Yersinia pestis Phosphate acetyltransferase (pta) [Q7CJ96]

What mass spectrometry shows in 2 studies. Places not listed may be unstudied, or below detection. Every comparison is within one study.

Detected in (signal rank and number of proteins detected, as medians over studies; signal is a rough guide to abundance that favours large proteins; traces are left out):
• flea proventriculus (Yersinia pestis with Xenopsylla cheopis) | #660 of 1300 (1 study)
• cultured cells | #850 of 1600 (1 study)

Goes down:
• Yersinia pestis KIM10+ grown in LB broth at 21 °C to mid-exponential phase | hdfR deletion vs wild type, grown at 21 °C | 1.6× (n=5)